Title: paeA, Polyamine export protein in Escherichia coli [P0AE45]

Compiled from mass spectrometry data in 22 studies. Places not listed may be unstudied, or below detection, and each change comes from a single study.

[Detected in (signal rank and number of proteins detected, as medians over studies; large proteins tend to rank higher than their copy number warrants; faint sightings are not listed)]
* cultured cells (Escherichia coli with Piromyces finnis): rank 790 of 1600 (1 study)
* cultured cells (Escherichia coli with Escherichia phage hildybeyeler): rank 1100 of 2400 (1 study)
* biofilm: rank 1200 of 2400 (1 study)
* cultured cells: rank 1300 of 2100 (16 studies, middle half 1200 to 1500)
* cultured cells (Escherichia coli with Escherichia virus T7): rank 1500 of 2700 (1 study)

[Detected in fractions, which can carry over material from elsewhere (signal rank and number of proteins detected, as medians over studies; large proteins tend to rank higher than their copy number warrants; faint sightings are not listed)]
* cultured cells, membrane vesicles, gradient fraction 4: rank 330 of 2000 (1 study)
* cultured cells, membrane vesicles, gradient fraction 5: rank 360 of 2000 (1 study)
* cultured cells, membrane vesicles, gradient fraction 3: rank 340 of 1600 (1 study)
* cultured cells, membrane vesicles, gradient fraction 6: rank 420 of 2000 (1 study)
* cultured cells, membranes: rank 500 of 2000 (1 study)
* cultured cells, membrane vesicles, gradient fraction 7: rank 550 of 2000 (1 study)

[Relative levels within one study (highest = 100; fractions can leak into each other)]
* fractions of cultured cells: membrane vesicles, gradient fraction 4 100, membrane vesicles, gradient fraction 3 86, membrane vesicles, gradient fraction 5 84, membrane vesicles, gradient fraction 6 66, down to membrane vesicles, gradient fraction 8 35
* fractions of cultured cells: Tris/Triton X-100-soluble fraction 100, Tris/SDS-soluble fraction 25

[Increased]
* editing-deficient IleRS vs wild-type IleRS, both with clpB deletion and norvaline added — Escherichia coli K-12 cells — 1.6x (n=4)
* norvaline added vs no addition, editing-deficient IleRS with clpB deletion — Escherichia coli K-12 cells — 1.6x (n=4)
* norvaline added vs no addition, editing-deficient IleRS — Escherichia coli K-12 cells — 1.7x (n=4)
* sdsR deletion vs wild type — Escherichia coli K-12 MG1655 cells grown in Gutnick minimal medium and nitrogen-starved for 24 h — 1.3x (n=3)

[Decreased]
* hfq deletion vs wild type — Escherichia coli K-12 MG1655 cells grown in Gutnick minimal medium and nitrogen-starved for 24 h — 1.4x (n=3)
* 5x rnpA49 amplification vs rnpA49 parent, both at 30 C — Escherichia coli K-12 MG1655 cultures — 1.4x (n=2)
* 5x rnpA49 amplification vs rnpA49 parent, both at 40 C — Escherichia coli K-12 MG1655 cultures — 1.6x (n=2)

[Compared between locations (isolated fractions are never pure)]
* Tris/Triton X-100-soluble fraction vs Tris-soluble fraction — Escherichia coli K-12 MG1655 cells grown in LB to early stationary phase — quantified only in Triton-soluble (n=3)